**HHIP like 2 (HHIPL2), Equus caballus**

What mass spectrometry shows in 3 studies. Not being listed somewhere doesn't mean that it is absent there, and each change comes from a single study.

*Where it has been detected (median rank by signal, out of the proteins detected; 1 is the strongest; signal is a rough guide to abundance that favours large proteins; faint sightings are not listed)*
articular cartilage  no. 89 of 3000 (1 study)
synovial fluid  no. 230 of 670 (1 study)
deep digital flexor tendon  no. 1200 of 3900 (1 study)
superficial digital flexor tendon  no. 1700 of 4600 (1 study)

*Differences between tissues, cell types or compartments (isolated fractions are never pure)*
deep digital flexor tendon vs common digital extensor tendon — Equus caballus — 5.9x higher (n=19)
superficial digital flexor tendon vs common digital extensor tendon — Equus caballus — 4x higher (n=19)